**TG 15:1_18:2_18:3**

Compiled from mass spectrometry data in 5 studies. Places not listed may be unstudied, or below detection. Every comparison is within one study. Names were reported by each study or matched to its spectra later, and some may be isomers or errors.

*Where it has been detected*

• dried blood spots (Homo sapiens)  1 study
• blood serum (Homo sapiens)  1 study
• white adipose tissue (Homo sapiens)  1 study
• adrenal gland (Mus musculus)  1 study
• brown adipose tissue (Mus musculus)  1 study
• ear skin (Mus musculus)  1 study
• white adipose tissue (Mus musculus)  1 study
• blood plasma (Mus musculus)  1 study
• inguinal adipose tissue (Mus musculus)  1 study
• perigonadal adipose tissue (Mus musculus)  1 study